Title: CHLRE_12g492600v5 (FAS1 domain-containing protein), Chlamydomonas reinhardtii

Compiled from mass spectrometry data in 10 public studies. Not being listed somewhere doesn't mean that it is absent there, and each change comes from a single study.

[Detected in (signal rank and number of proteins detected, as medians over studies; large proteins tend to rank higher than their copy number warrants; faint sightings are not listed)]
* cultured cells	no. 1300 of 2700 (9 studies, middle half 680 to 2100)

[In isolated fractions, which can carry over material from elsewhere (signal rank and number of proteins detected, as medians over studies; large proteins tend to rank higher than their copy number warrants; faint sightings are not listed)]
* thylakoids, BN-PAGE gel region	no. 31 of 820 (1 study)

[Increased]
* Chlamydomonas reinhardtii CC-4349 cells grown photoautotrophically; very low CO2 (24 h) vs high CO2, in wild type: 3.9× (n=6)

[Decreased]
* Chlamydomonas reinhardtii cells grown in TAP medium in the dark; raif1 mutant vs wild type: 6.9× (n=2)